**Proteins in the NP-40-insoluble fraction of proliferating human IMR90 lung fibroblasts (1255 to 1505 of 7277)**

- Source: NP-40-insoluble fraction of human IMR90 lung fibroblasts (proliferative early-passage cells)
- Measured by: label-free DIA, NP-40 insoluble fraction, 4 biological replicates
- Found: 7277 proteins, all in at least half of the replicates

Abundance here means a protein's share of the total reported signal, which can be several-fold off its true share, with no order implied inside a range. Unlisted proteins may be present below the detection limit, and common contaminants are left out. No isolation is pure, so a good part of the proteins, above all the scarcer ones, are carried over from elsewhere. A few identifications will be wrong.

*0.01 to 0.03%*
{"Symbol": "AAAS", "Name": "Aladin", "Known location": "nucleus and nuclear pore complex"}
{"Symbol": "ABCF3", "Name": "ATP-binding cassette sub-family F member 3", "Known location": ""}
{"Symbol": "ACAD9", "Name": "Complex I assembly factor ACAD9, mitochondrial", "Known location": "mitochondrion"}
{"Symbol": "ACADM", "Name": "Medium-chain specific acyl-CoA dehydrogenase, mitochondrial", "Known location": "mitochondrion"}
{"Symbol": "ACSL4", "Name": "Long-chain-fatty-acid--CoA ligase 4", "Known location": "mitochondrion and peroxisome"}
{"Symbol": "ACTR10", "Name": "Actin-related protein 10", "Known location": "cytoplasm and cytoskeleton"}
{"Symbol": "AK5", "Name": "Adenylate kinase isoenzyme 5", "Known location": "cytoplasm"}
{"Symbol": "AKR1B1", "Name": "Aldo-keto reductase family 1 member B1", "Known location": "cytoplasm"}
{"Symbol": "ALDH1L2", "Name": "Mitochondrial 10-formyltetrahydrofolate dehydrogenase", "Known location": "mitochondrion"}
{"Symbol": "ALG2", "Name": "Alpha-1,3/1,6-mannosyltransferase ALG2", "Known location": "endoplasmic reticulum"}
{"Symbol": "AP1S1", "Name": "AP-1 complex subunit sigma-1A", "Known location": "Golgi and cytoplasmic vesicle membrane"}
{"Symbol": "APOBEC3B", "Name": "DNA dC->dU-editing enzyme APOBEC-3B", "Known location": "nucleus"}
{"Symbol": "APOL2", "Name": "Apolipoprotein L2", "Known location": "cytoplasm"}
{"Symbol": "ARG1", "Name": "Arginase-1", "Known location": "cytoplasm and cytoplasmic granule"}
{"Symbol": "ARHGDIA", "Name": "Rho GDP-dissociation inhibitor 1", "Known location": "cytoplasm"}
{"Symbol": "ARMCX3", "Name": "Armadillo repeat-containing X-linked protein 3", "Known location": "mitochondrion and cytoplasm"}
{"Symbol": "ATP13A1", "Name": "Endoplasmic reticulum transmembrane helix translocase", "Known location": "endoplasmic reticulum"}
{"Symbol": "ATP1A1", "Name": "Sodium/potassium-transporting ATPase subunit alpha-1", "Known location": "cell membrane and basolateral cell membrane"}
{"Symbol": "ATP2C1", "Name": "Calcium-transporting ATPase", "Known location": ""}
{"Symbol": "ATP5F1D", "Name": "ATP synthase F(1) complex subunit delta, mitochondrial", "Known location": "mitochondrion"}
{"Symbol": "ATP6V0A1", "Name": "V-type proton ATPase 116 kDa subunit a 1", "Known location": "cytoplasmic vesicle and clathrin-coated vesicle membrane"}
{"Symbol": "ATP6V1A", "Name": "V-type proton ATPase catalytic subunit A", "Known location": "cytoplasm and cytosol"}
{"Symbol": "ATP6V1G1", "Name": "V-type proton ATPase subunit G 1", "Known location": "apical cell membrane"}
{"Symbol": "BLVRA", "Name": "Biliverdin reductase A", "Known location": "cytoplasm and cytosol"}
{"Symbol": "BYSL", "Name": "Bystin", "Known location": "cytoplasm and nucleus"}
{"Symbol": "CARS2", "Name": "Probable cysteine--tRNA ligase, mitochondrial", "Known location": "mitochondrion"}
{"Symbol": "CAV2", "Name": "Caveolin-2", "Known location": "nucleus and cytoplasm"}
{"Symbol": "CAVIN2", "Name": "Caveolae-associated protein 2", "Known location": "cytoplasm and cytosol"}
{"Symbol": "CCND1", "Name": "G1/S-specific cyclin-D1", "Known location": "nucleus and cytoplasm"}
{"Symbol": "CCNL1", "Name": "Cyclin-L1", "Known location": "nucleus and nucleoplasm"}
{"Symbol": "CD47", "Name": "Leukocyte surface antigen CD47", "Known location": "cell membrane"}
{"Symbol": "CDC5L", "Name": "Cell division cycle 5-like protein", "Known location": "nucleus and cytoplasm"}
{"Symbol": "CFAP20", "Name": "Cilia- and flagella-associated protein 20", "Known location": "nucleus and cytoplasm"}
{"Symbol": "CHMP6", "Name": "Charged multivesicular body protein 6", "Known location": "endomembrane system and endosome membrane"}
{"Symbol": "CHST14", "Name": "Carbohydrate sulfotransferase 14", "Known location": "Golgi"}
{"Symbol": "CLU", "Name": "Clusterin", "Known location": "secreted and cytoplasm"}
{"Symbol": "CMSS1", "Name": "Cms1 ribosomal small subunit homolog", "Known location": ""}
{"Symbol": "CNN2", "Name": "Calponin-2", "Known location": ""}
{"Symbol": "CNOT1", "Name": "CCR4-NOT transcription complex subunit 1", "Known location": "cytoplasm and p-body"}
{"Symbol": "COG5", "Name": "Conserved oligomeric Golgi complex subunit 5", "Known location": "cytoplasm and cytosol"}
{"Symbol": "COL13A1", "Name": "Collagen alpha-1(XIII) chain", "Known location": "cell membrane and postsynaptic cell membrane"}
{"Symbol": "COPS3", "Name": "COP9 signalosome complex subunit 3", "Known location": "cytoplasm and nucleus"}
{"Symbol": "CROCC", "Name": "Rootletin", "Known location": "cytoplasm and cytoskeleton"}
{"Symbol": "CS", "Name": "Citrate synthase, mitochondrial", "Known location": "mitochondrion"}
{"Symbol": "CSRP1", "Name": "Cysteine and glycine-rich protein 1", "Known location": "nucleus"}
{"Symbol": "CUL5", "Name": "Cullin-5", "Known location": "nucleus"}
{"Symbol": "DAP3", "Name": "Small ribosomal subunit protein mS29", "Known location": "mitochondrion"}
{"Symbol": "DDB1", "Name": "DNA damage-binding protein 1", "Known location": "cytoplasm and nucleus"}
{"Symbol": "DDX23", "Name": "Probable ATP-dependent RNA helicase DDX23", "Known location": "nucleus and chromosome"}
{"Symbol": "DDX39A", "Name": "ATP-dependent RNA helicase DDX39A", "Known location": "nucleus and cytoplasm"}
{"Symbol": "DDX39B", "Name": "Spliceosome RNA helicase DDX39B", "Known location": "nucleus and cytoplasm"}
{"Symbol": "DNAJA1", "Name": "DnaJ homolog subfamily A member 1", "Known location": "membrane and cytoplasm"}
{"Symbol": "DNAJB11", "Name": "DnaJ homolog subfamily B member 11", "Known location": "endoplasmic reticulum"}
{"Symbol": "DNMT1", "Name": "DNA (cytosine-5)-methyltransferase 1", "Known location": "nucleus"}
{"Symbol": "DOCK7", "Name": "Dedicator of cytokinesis protein 7", "Known location": "cell projection and axon"}
{"Symbol": "DSTN", "Name": "Destrin", "Known location": ""}
{"Symbol": "EDC4", "Name": "Enhancer of mRNA-decapping protein 4", "Known location": "cytoplasm and p-body"}
{"Symbol": "EEF1B2", "Name": "Elongation factor 1-beta", "Known location": ""}
{"Symbol": "EHD4", "Name": "EH domain-containing protein 4", "Known location": "early endosome membrane and recycling endosome membrane"}
{"Symbol": "EIF2B5", "Name": "Translation initiation factor eIF2B subunit epsilon", "Known location": "cytoplasm and cytosol"}
{"Symbol": "EIF3D", "Name": "Eukaryotic translation initiation factor 3 subunit D", "Known location": "cytoplasm"}
{"Symbol": "EIF3H", "Name": "Eukaryotic translation initiation factor 3 subunit H", "Known location": "cytoplasm"}
{"Symbol": "ELOC", "Name": "Elongin-C", "Known location": "nucleus"}
{"Symbol": "ESRRA", "Name": "Steroid hormone receptor ERR1", "Known location": "nucleus and cytoplasm"}
{"Symbol": "EXOC3", "Name": "Exocyst complex component 3", "Known location": "cytoplasm and perinuclear region"}
{"Symbol": "EXOC8", "Name": "Exocyst complex component 8", "Known location": "cytoplasm and perinuclear region"}
{"Symbol": "EXOSC8", "Name": "Exosome complex component RRP43", "Known location": "cytoplasm and nucleus"}
{"Symbol": "F13A1", "Name": "Coagulation factor XIII A chain", "Known location": "cytoplasm and secreted"}
{"Symbol": "FAF2", "Name": "FAS-associated factor 2", "Known location": "cytoplasm and lipid droplet"}
{"Symbol": "FAM210B", "Name": "Protein FAM210B, mitochondrial", "Known location": "mitochondrion"}
{"Symbol": "FGF2", "Name": "Fibroblast growth factor 2", "Known location": "secreted and nucleus"}
{"Symbol": "FIP1L1", "Name": "Pre-mRNA 3'-end-processing factor FIP1", "Known location": "nucleus"}
{"Symbol": "G3BP2", "Name": "Ras GTPase-activating protein-binding protein 2", "Known location": "cytoplasm and stress granule"}
{"Symbol": "GALE", "Name": "UDP-glucose 4-epimerase", "Known location": ""}
{"Symbol": "GARS1", "Name": "Glycine--tRNA ligase", "Known location": "cytoplasm and cell projection"}
{"Symbol": "GART", "Name": "Trifunctional purine biosynthetic protein adenosine-3", "Known location": ""}
{"Symbol": "GATD1", "Name": "Glutamine amidotransferase-like class 1 domain-containing protein 1", "Known location": "secreted and early endosome"}
{"Symbol": "GEMIN4", "Name": "Gem-associated protein 4", "Known location": "cytoplasm and nucleus"}
{"Symbol": "GFM1", "Name": "Elongation factor G, mitochondrial", "Known location": "mitochondrion"}
{"Symbol": "GNAI3", "Name": "Guanine nucleotide-binding protein G(i) subunit alpha-3", "Known location": "cytoplasm and cell membrane"}
{"Symbol": "GORASP2", "Name": "Golgi reassembly-stacking protein 2", "Known location": "Golgi and endoplasmic reticulum"}
{"Symbol": "GPR176", "Name": "G-protein coupled receptor 176", "Known location": "cell membrane"}
{"Symbol": "GRB2", "Name": "Growth factor receptor-bound protein 2", "Known location": "nucleus and cytoplasm"}
{"Symbol": "GRSF1", "Name": "G-rich sequence factor 1", "Known location": "mitochondrion and cytoplasm"}
{"Symbol": "GSTK1", "Name": "Glutathione S-transferase kappa 1", "Known location": "peroxisome"}
{"Symbol": "HGSNAT", "Name": "Heparan-alpha-glucosaminide N-acetyltransferase", "Known location": "lysosome"}
{"Symbol": "HIBADH", "Name": "3-hydroxyisobutyrate dehydrogenase, mitochondrial", "Known location": "mitochondrion"}
{"Symbol": "HMGCL", "Name": "Hydroxymethylglutaryl-CoA lyase, mitochondrial", "Known location": "mitochondrion and peroxisome"}
{"Symbol": "HNRNPDL", "Name": "Heterogeneous nuclear ribonucleoprotein D-like", "Known location": "nucleus and cytoplasm"}
{"Symbol": "HOOK3", "Name": "Protein Hook homolog 3", "Known location": "cytoplasm and cytoskeleton"}
{"Symbol": "IDH3B", "Name": "Isocitrate dehydrogenase [NAD] subunit beta, mitochondrial", "Known location": "mitochondrion"}
{"Symbol": "IPO9", "Name": "Importin-9", "Known location": "cytoplasm and nucleus"}
{"Symbol": "KIF23", "Name": "Kinesin-like protein", "Known location": ""}
{"Symbol": "KIF2A", "Name": "Kinesin-like protein KIF2A", "Known location": "cytoplasm and cytoskeleton"}
{"Symbol": "LACTB", "Name": "Serine beta-lactamase-like protein LACTB, mitochondrial", "Known location": "mitochondrion"}
{"Symbol": "LANCL1", "Name": "Glutathione S-transferase LANCL1", "Known location": "cytoplasm and cell membrane"}
{"Symbol": "LARP1", "Name": "La-related protein 1", "Known location": "cytoplasm and cytoplasmic granule"}
{"Symbol": "LAS1L", "Name": "Ribosomal biogenesis protein LAS1L", "Known location": "nucleus and nucleolus"}
{"Symbol": "LCLAT1", "Name": "Lysocardiolipin acyltransferase 1", "Known location": "endoplasmic reticulum"}
{"Symbol": "LDAH", "Name": "Lipid droplet-associated hydrolase", "Known location": "lipid droplet and endoplasmic reticulum"}
{"Symbol": "LGALS3BP", "Name": "Galectin-3-binding protein", "Known location": "secreted and extracellular space"}
{"Symbol": "LONP1", "Name": "Lon protease homolog, mitochondrial", "Known location": ""}
{"Symbol": "LSAMP", "Name": "Limbic system-associated membrane protein", "Known location": "cell membrane"}
{"Symbol": "LSS", "Name": "Lanosterol synthase", "Known location": "endoplasmic reticulum"}
{"Symbol": "MACF1", "Name": "Microtubule actin crosslinking factor 1", "Known location": ""}
{"Symbol": "MAGED1", "Name": "Melanoma-associated antigen D1", "Known location": "cytoplasm and cell membrane"}
{"Symbol": "MGAT1", "Name": "Alpha-1,3-mannosyl-glycoprotein 2-beta-N-acetylglucosaminyltransferase", "Known location": "Golgi and cytoplasm"}
{"Symbol": "MLF2", "Name": "Myeloid leukemia factor 2", "Known location": "cytoplasm and nucleus"}
{"Symbol": "MMTAG2", "Name": "Multiple myeloma tumor-associated protein 2", "Known location": ""}
{"Symbol": "MOGS", "Name": "Mannosyl-oligosaccharide glucosidase", "Known location": "endoplasmic reticulum"}
{"Symbol": "MOXD1", "Name": "DBH-like monooxygenase protein 1", "Known location": "endoplasmic reticulum"}
{"Symbol": "MPZL1", "Name": "Myelin protein zero-like protein 1", "Known location": "membrane"}
{"Symbol": "MRPL21", "Name": "Large ribosomal subunit protein bL21m", "Known location": "mitochondrion"}
{"Symbol": "MRPL23", "Name": "Large ribosomal subunit protein uL23m", "Known location": "mitochondrion"}
{"Symbol": "MRPL38", "Name": "Large ribosomal subunit protein mL38", "Known location": "mitochondrion"}
{"Symbol": "MRPL44", "Name": "Large ribosomal subunit protein mL44", "Known location": "mitochondrion"}
{"Symbol": "MRPS22", "Name": "Small ribosomal subunit protein mS22", "Known location": "mitochondrion"}
{"Symbol": "MRPS34", "Name": "Small ribosomal subunit protein mS34", "Known location": "mitochondrion"}
{"Symbol": "MTCH1", "Name": "Mitochondrial carrier homolog 1", "Known location": "mitochondrion"}
{"Symbol": "MTREX", "Name": "Exosome RNA helicase MTR4", "Known location": "nucleus and nucleoplasm"}
{"Symbol": "MYO6", "Name": "Unconventional myosin-VI", "Known location": "Golgi and nucleus"}
{"Symbol": "NAMPT", "Name": "Nicotinamide phosphoribosyltransferase", "Known location": "nucleus and cytoplasm"}
{"Symbol": "NCAPG", "Name": "Condensin complex subunit 3", "Known location": "nucleus and cytoplasm"}
{"Symbol": "NDUFA6", "Name": "NADH dehydrogenase [ubiquinone] 1 alpha subcomplex subunit 6", "Known location": "mitochondrion"}
{"Symbol": "NEK6", "Name": "Serine/threonine-protein kinase Nek6", "Known location": "cytoplasm and nucleus"}
{"Symbol": "NEU1", "Name": "Sialidase-1", "Known location": "lysosome and cell membrane"}
{"Symbol": "NEXN", "Name": "Nexilin", "Known location": "cytoplasm and cytoskeleton"}
{"Symbol": "NID2", "Name": "Nidogen-2", "Known location": "secreted and extracellular space"}
{"Symbol": "NIP7", "Name": "60S ribosome subunit biogenesis protein NIP7 homolog", "Known location": "nucleus and nucleolus"}
{"Symbol": "NME3", "Name": "Nucleoside diphosphate kinase 3", "Known location": "mitochondrion and cytoplasm"}
{"Symbol": "NNT", "Name": "NAD(P) transhydrogenase, mitochondrial", "Known location": "mitochondrion"}
{"Symbol": "NOL9", "Name": "Polynucleotide 5'-hydroxyl-kinase NOL9", "Known location": "nucleus and nucleolus"}
{"Symbol": "NOLC1", "Name": "Nucleolar and coiled-body phosphoprotein 1", "Known location": "nucleus and nucleolus"}
{"Symbol": "NOP53", "Name": "Ribosome biogenesis protein NOP53", "Known location": "nucleus and nucleolus"}
{"Symbol": "NOSIP", "Name": "Nitric oxide synthase-interacting protein", "Known location": "cytoplasm and nucleus"}
{"Symbol": "NRP1", "Name": "Neuropilin-1", "Known location": "secreted and mitochondrion"}
{"Symbol": "NUCKS1", "Name": "Nuclear ubiquitous casein and cyclin-dependent kinase substrate 1", "Known location": "nucleus and chromosome"}
{"Symbol": "NUTF2", "Name": "Nuclear transport factor 2", "Known location": "cytoplasm and cytosol"}
{"Symbol": "NXF1", "Name": "Nuclear RNA export factor 1", "Known location": "nucleus and nucleoplasm"}
{"Symbol": "OCIAD1", "Name": "OCIA domain-containing protein 1", "Known location": "endosome"}
{"Symbol": "OSTF1", "Name": "Osteoclast-stimulating factor 1", "Known location": "cytoplasm"}
{"Symbol": "OXCT1", "Name": "Succinyl-CoA:3-ketoacid coenzyme A transferase 1, mitochondrial", "Known location": "mitochondrion"}
{"Symbol": "P4HA2", "Name": "Prolyl 4-hydroxylase subunit alpha-2", "Known location": "endoplasmic reticulum"}
{"Symbol": "PAF1", "Name": "RNA polymerase II-associated factor 1 homolog", "Known location": "nucleus"}
{"Symbol": "PARP4", "Name": "Protein mono-ADP-ribosyltransferase PARP4", "Known location": "cytoplasm and nucleus"}
{"Symbol": "PARVA", "Name": "Alpha-parvin", "Known location": "cell junction and focal adhesion"}
{"Symbol": "PCID2", "Name": "PCI domain-containing protein 2", "Known location": "cytoplasm and nucleus"}
{"Symbol": "PCK2", "Name": "Phosphoenolpyruvate carboxykinase [GTP], mitochondrial", "Known location": "mitochondrion"}
{"Symbol": "PCOLCE", "Name": "Procollagen C-endopeptidase enhancer 1", "Known location": "secreted"}
{"Symbol": "PDCD11", "Name": "Protein RRP5 homolog", "Known location": "nucleus and nucleolus"}
{"Symbol": "PDE12", "Name": "2',5'-phosphodiesterase 12", "Known location": "mitochondrion"}
{"Symbol": "PDGFRA", "Name": "Platelet-derived growth factor receptor alpha", "Known location": "cell membrane and cell projection"}
{"Symbol": "PDK1", "Name": "[Pyruvate dehydrogenase (acetyl-transferring)] kinase isozyme 1, mitochondrial", "Known location": "mitochondrion"}
{"Symbol": "PEF1", "Name": "Peflin", "Known location": "cytoplasm and endoplasmic reticulum"}
{"Symbol": "PGLS", "Name": "6-phosphogluconolactonase", "Known location": "cytoplasm"}
{"Symbol": "PICALM", "Name": "Phosphatidylinositol-binding clathrin assembly protein", "Known location": "cell membrane and membrane"}
{"Symbol": "PIGS", "Name": "GPI-anchor transamidase component PIGS", "Known location": "endoplasmic reticulum"}
{"Symbol": "PLK1", "Name": "Serine/threonine-protein kinase PLK1", "Known location": "nucleus and chromosome"}
{"Symbol": "PMM2", "Name": "Phosphomannomutase 2", "Known location": "cytoplasm"}
{"Symbol": "POLR1D", "Name": "DNA-directed RNA polymerases I and III subunit RPAC2", "Known location": "nucleus and nucleolus"}
{"Symbol": "POLR2H", "Name": "DNA-directed RNA polymerases I, II, and III subunit RPABC3", "Known location": "nucleus and nucleolus"}
{"Symbol": "POR", "Name": "NADPH--cytochrome P450 reductase", "Known location": "endoplasmic reticulum"}
{"Symbol": "PPIG", "Name": "Peptidyl-prolyl cis-trans isomerase G", "Known location": "nucleus"}
{"Symbol": "PPP2R5D", "Name": "Serine/threonine-protein phosphatase 2A 56 kDa regulatory subunit delta isoform", "Known location": "cytoplasm and nucleus"}
{"Symbol": "PRDX6", "Name": "Peroxiredoxin-6", "Known location": "cytoplasm and lysosome"}
{"Symbol": "PRIM2", "Name": "DNA primase large subunit", "Known location": ""}
{"Symbol": "PRKAR2A", "Name": "cAMP-dependent protein kinase type II-alpha regulatory subunit", "Known location": "cytoplasm and cell membrane"}
{"Symbol": "PRKRA", "Name": "Interferon-inducible double-stranded RNA-dependent protein kinase activator A", "Known location": "cytoplasm and perinuclear region"}
{"Symbol": "PSMB1", "Name": "Proteasome subunit beta type-1", "Known location": "cytoplasm and nucleus"}
{"Symbol": "PSMG1", "Name": "Proteasome assembly chaperone 1", "Known location": "cytoplasm and endoplasmic reticulum"}
{"Symbol": "PSPC1", "Name": "Paraspeckle component 1", "Known location": "nucleus and nucleolus"}
{"Symbol": "PTDSS1", "Name": "Phosphatidylserine synthase 1", "Known location": "endoplasmic reticulum"}
{"Symbol": "PTP4A2", "Name": "Protein tyrosine phosphatase type IVA 2", "Known location": "cell membrane and early endosome"}
{"Symbol": "PXDN", "Name": "Peroxidasin homolog", "Known location": "secreted and extracellular space"}
{"Symbol": "RAB5A", "Name": "Ras-related protein Rab-5A", "Known location": "cell membrane and early endosome membrane"}
{"Symbol": "RAB5B", "Name": "Ras-related protein Rab-5B", "Known location": "cell membrane and early endosome membrane"}
{"Symbol": "RABGGTA", "Name": "Geranylgeranyl transferase type-2 subunit alpha", "Known location": ""}
{"Symbol": "RAC1", "Name": "Ras-related C3 botulinum toxin substrate 1", "Known location": "cell membrane and melanosome"}
{"Symbol": "RBM12B", "Name": "RNA-binding protein 12B", "Known location": ""}
{"Symbol": "RBMXL1", "Name": "RNA binding motif protein, X-linked-like-1", "Known location": "nucleus"}
{"Symbol": "RELA", "Name": "Transcription factor p65", "Known location": "nucleus and cytoplasm"}
{"Symbol": "RFC5", "Name": "Replication factor C subunit 5", "Known location": "nucleus"}
{"Symbol": "RHEB", "Name": "GTP-binding protein Rheb", "Known location": "endomembrane system and lysosome"}
{"Symbol": "RNF149", "Name": "E3 ubiquitin-protein ligase RNF149", "Known location": "membrane"}
{"Symbol": "RPA1", "Name": "Replication protein A 70 kDa DNA-binding subunit", "Known location": "nucleus and pml body"}
{"Symbol": "RPA2", "Name": "Replication protein A 32 kDa subunit", "Known location": "nucleus and pml body"}
{"Symbol": "RPAIN", "Name": "RPA-interacting protein", "Known location": "cytoplasm and nucleus"}
{"Symbol": "RRS1", "Name": "Ribosome biogenesis regulatory protein homolog", "Known location": "nucleus and nucleolus"}
{"Symbol": "S100A8", "Name": "Protein S100-A8", "Known location": "secreted and cytoplasm"}
{"Symbol": "SCCPDH", "Name": "Saccharopine dehydrogenase-like oxidoreductase", "Known location": ""}
{"Symbol": "SCFD1", "Name": "Sec1 family domain-containing protein 1", "Known location": "cytoplasm and endoplasmic reticulum"}
{"Symbol": "SCO2", "Name": "Protein SCO2 homolog, mitochondrial", "Known location": "mitochondrion"}
{"Symbol": "SCRIB", "Name": "Protein scribble homolog", "Known location": "cell membrane and cell junction"}
{"Symbol": "SDAD1", "Name": "Protein SDA1 homolog", "Known location": "nucleus and nucleolus"}
{"Symbol": "SEC13", "Name": "Protein SEC13 homolog", "Known location": "cytoplasmic vesicle and copii-coated vesicle membrane"}
{"Symbol": "SEC62", "Name": "Translocation protein SEC62", "Known location": "endoplasmic reticulum"}
{"Symbol": "SF3B1", "Name": "Splicing factor 3B subunit 1", "Known location": "nucleus"}
{"Symbol": "SH3GLB1", "Name": "Endophilin-B1", "Known location": "cytoplasm and Golgi"}
{"Symbol": "SKIC2", "Name": "Superkiller complex protein 2", "Known location": "nucleus and cytoplasm"}
{"Symbol": "SLC25A20", "Name": "Mitochondrial carnitine/acylcarnitine carrier protein", "Known location": "mitochondrion"}
{"Symbol": "SLFN11", "Name": "Schlafen family member 11", "Known location": "nucleus and chromosome"}
{"Symbol": "SMARCA5", "Name": "SWI/SNF-related matrix-associated actin-dependent regulator of chromatin subfamily A member 5", "Known location": "nucleus and chromosome"}
{"Symbol": "SMURF2", "Name": "E3 ubiquitin-protein ligase SMURF2", "Known location": "nucleus and cytoplasm"}
{"Symbol": "SNRNP70", "Name": "U1 small nuclear ribonucleoprotein 70 kDa", "Known location": "nucleus and nucleoplasm"}
{"Symbol": "SNRPB2", "Name": "U2 small nuclear ribonucleoprotein B''", "Known location": "nucleus"}
{"Symbol": "SPHK1", "Name": "Sphingosine kinase 1", "Known location": "cytoplasm and nucleus"}
{"Symbol": "SPOUT1", "Name": "28S rRNA (uridine-N(3))-methyltransferase", "Known location": "cytoplasm and cytoskeleton"}
{"Symbol": "SPPL2A", "Name": "Signal peptide peptidase-like 2A", "Known location": "late endosome membrane and lysosome"}
{"Symbol": "SQOR", "Name": "Sulfide:quinone oxidoreductase, mitochondrial", "Known location": "mitochondrion"}
{"Symbol": "SRP9", "Name": "Signal recognition particle 9 kDa protein", "Known location": "cytoplasm"}
{"Symbol": "SRPK1", "Name": "SRSF protein kinase 1", "Known location": "cytoplasm and nucleus"}
{"Symbol": "SSU72", "Name": "RNA polymerase II subunit A C-terminal domain phosphatase SSU72", "Known location": "nucleus and cytoplasm"}
{"Symbol": "STARD3NL", "Name": "STARD3 N-terminal-like protein", "Known location": "late endosome membrane"}
{"Symbol": "STAT1", "Name": "Signal transducer and activator of transcription 1-alpha/beta", "Known location": "cytoplasm and nucleus"}
{"Symbol": "SUCLG2", "Name": "Succinate--CoA ligase [GDP-forming] subunit beta, mitochondrial", "Known location": "mitochondrion"}
{"Symbol": "SUN1", "Name": "SUN domain-containing protein 1", "Known location": "nucleus"}
{"Symbol": "TBC1D15", "Name": "TBC1 domain family member 15", "Known location": "cytoplasm"}
{"Symbol": "TBCD", "Name": "Tubulin-specific chaperone D", "Known location": "cell junction and tight junction"}
{"Symbol": "THAP11", "Name": "THAP domain-containing protein 11", "Known location": "nucleus and cytoplasm"}
{"Symbol": "THUMPD3", "Name": "tRNA (guanine(6)-N(2))-methyltransferase THUMP3", "Known location": "cytoplasm"}
{"Symbol": "TM9SF2", "Name": "Transmembrane 9 superfamily member 2", "Known location": "endosome membrane and Golgi"}
{"Symbol": "TMED4", "Name": "Transmembrane emp24 domain-containing protein 4", "Known location": "endoplasmic reticulum"}
{"Symbol": "TMEM14C", "Name": "Transmembrane protein 14C", "Known location": "mitochondrion"}
{"Symbol": "TMEM205", "Name": "Transmembrane protein 205", "Known location": "membrane"}
{"Symbol": "TMX1", "Name": "Thioredoxin-related transmembrane protein 1", "Known location": "endoplasmic reticulum and mitochondrion"}
{"Symbol": "TMX3", "Name": "Protein disulfide-isomerase TMX3", "Known location": "endoplasmic reticulum"}
{"Symbol": "TNPO3", "Name": "Transportin-3", "Known location": "nucleus and cytoplasm"}
{"Symbol": "TOLLIP", "Name": "Toll-interacting protein", "Known location": "cytoplasm and endosome"}
{"Symbol": "TOR4A", "Name": "Torsin-4A", "Known location": "membrane"}
{"Symbol": "TPP2", "Name": "Tripeptidyl-peptidase 2", "Known location": "cytoplasm and nucleus"}
{"Symbol": "TPRG1L", "Name": "Tumor protein p63-regulated gene 1-like protein", "Known location": "cytoplasmic vesicle and secretory vesicle"}
{"Symbol": "TPT1", "Name": "Translationally-controlled tumor protein", "Known location": "cytoplasm"}
{"Symbol": "TRIOBP", "Name": "TRIO and F-actin-binding protein", "Known location": "nucleus and cytoplasm"}
{"Symbol": "TRIP13", "Name": "Pachytene checkpoint protein 2 homolog", "Known location": ""}
{"Symbol": "UBR4", "Name": "E3 ubiquitin-protein ligase UBR4", "Known location": "cytoplasm and cytoskeleton"}
{"Symbol": "UBTF", "Name": "Nucleolar transcription factor 1", "Known location": "nucleus and nucleolus"}
{"Symbol": "UQCRQ", "Name": "Cytochrome b-c1 complex subunit 8", "Known location": "mitochondrion"}
{"Symbol": "UTP11", "Name": "Probable U3 small nucleolar RNA-associated protein 11", "Known location": "nucleus and nucleolus"}
{"Symbol": "UTP15", "Name": "U3 small nucleolar RNA-associated protein 15 homolog", "Known location": "nucleus and nucleolus"}
{"Symbol": "VPS16", "Name": "Vacuolar protein sorting-associated protein 16 homolog", "Known location": "late endosome membrane and lysosome"}
{"Symbol": "VPS29", "Name": "Vacuolar protein sorting-associated protein 29", "Known location": "cytoplasm and membrane"}
{"Symbol": "VPS4A", "Name": "Vacuolar protein sorting-associated protein 4A", "Known location": "late endosome membrane and midbody"}
{"Symbol": "VPS53", "Name": "Vacuolar protein sorting-associated protein 53 homolog", "Known location": "Golgi and endosome membrane"}
{"Symbol": "WDFY1", "Name": "WD repeat and FYVE domain-containing protein 1", "Known location": "early endosome"}
{"Symbol": "WDR46", "Name": "WD repeat-containing protein 46", "Known location": "nucleus and nucleolus"}
{"Symbol": "WNT5B", "Name": "Protein Wnt-5b", "Known location": "secreted and extracellular space"}
{"Symbol": "XAB2", "Name": "Pre-mRNA-splicing factor SYF1", "Known location": "nucleus"}
{"Symbol": "YES1", "Name": "Tyrosine-protein kinase Yes", "Known location": "cell membrane and cytoplasm"}
{"Symbol": "YIF1B", "Name": "Protein YIF1B", "Known location": "endoplasmic reticulum and Golgi"}
{"Symbol": "YKT6", "Name": "Synaptobrevin homolog YKT6", "Known location": "cytoplasm and cytosol"}
{"Symbol": "ZC3HAV1", "Name": "Zinc finger CCCH-type containing, antiviral 1", "Known location": ""}